## DPH3 (Diphthamide biosynthesis protein 3), Homo sapiens [Q96FX2]

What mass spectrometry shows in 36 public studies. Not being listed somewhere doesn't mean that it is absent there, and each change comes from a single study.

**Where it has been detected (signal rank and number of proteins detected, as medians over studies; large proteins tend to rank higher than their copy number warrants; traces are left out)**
* embryonic stem cells | rank 3000 of 7200 (1 study)
* MDA-MB-231 cells | rank 3300 of 6200 (2 studies, 1200 to 5300)
* mammary xenograft tumor (Homo sapiens with Mus musculus) | rank 3700 of 8100 (1 study)
* K562 cells | rank 3300 of 5200 (3 studies, 910 to 4800)
* neural progenitor cells | rank 4000 of 7500 (2 studies, 4000 to 4100)
* iPSC-derived neurons | rank 4000 of 6600 (1 study)
* OVCAR-8 cells | rank 3900 of 6000 (1 study)
* Huh7 cells | rank 5200 of 10000 (2 studies, 3800 to 6600)
* HCT116 cells | rank 4700 of 7400 (1 study)
* HEK293T cells | rank 5000 of 8300 (4 studies, 850 to 5900)
* PANC-1 cells | rank 5100 of 8400 (1 study)
* A2780 cells | rank 5000 of 7300 (1 study)
* Jurkat cells | rank 5100 of 7400 (2 studies, 4300 to 5900)
* iPSC-derived macrophages | rank 6100 of 9100 (1 study)
* HEK293 cells | rank 6400 of 9200 (3 studies, 4800 to 7100)
* iPSC-derived cardiomyocytes | rank 7300 of 11000 (1 study)
* SK-MEL-28 cells | rank 7500 of 11000 (1 study)
* 1321N1 cells | rank 7500 of 11000 (1 study)

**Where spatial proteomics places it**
* cytosol, including cytoskeleton | U251 cells
* cytosol | HEK293 cells

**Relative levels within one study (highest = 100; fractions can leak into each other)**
* BT-549 cells 100, HCC70 cells 84, LCC2 cells 74, MCF7 cells 71, down to SK-BR-3 cells 41
* MDA-MB-157 cells 100, CAL-51 cells 79, HCC1143 cells 68, BT-20 cells 66, down to SUM149PT cells 47
* DND-41 cells 100, A3 cells 75, PEER cells 73, COG-LL-332h cells 68, down to Kasumi-10 cells 18

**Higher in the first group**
* auxin-induced UPF1 depletion (24 h) vs DMSO [human HCT116 cells with auxin-inducible degron-tagged UPF1]: 1.9-fold (n=4)
* palbociclib (24 h) vs DMSO [human MM.1S multiple myeloma cells]: 1.5-fold (n=2)
* 10-fold excess cysteine vs complete medium (24 h) [human SKBR3 cells]: 1.7-fold (n=3)

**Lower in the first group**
* vemurafenib (24 h) vs untreated [human A375 melanoma cells]: 1.9-fold (n=3)
* IFNγ vs untreated [human HAP1 wild-type cells]: 3.2-fold (n=3)
* indisulam (24 h) vs DMSO [human HCT116 cells]: 2-fold (n=6)
* day 5 vs day 0 of doxycycline-induced NGN3 differentiation [human NGN3-inducible iPSC-derived neurons (NGN3m line) differentiated in culture]: quantified only in Day 0 (n=3)
* day 11 of differentiation vs day 0 iPSCs [human Ff-I01 iPSCs differentiated into hepatocyte-like cells in 2D culture]: 2.3-fold (n=3)

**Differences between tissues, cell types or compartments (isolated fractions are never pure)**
* nucleus vs cytosol, resting cells [Homo sapiens CD4+ T cells]: 8.2-fold lower (n=3)
* membrane/organelle fraction vs cytosol, resting cells [Homo sapiens CD4+ T cells]: 4.2-fold lower (n=3)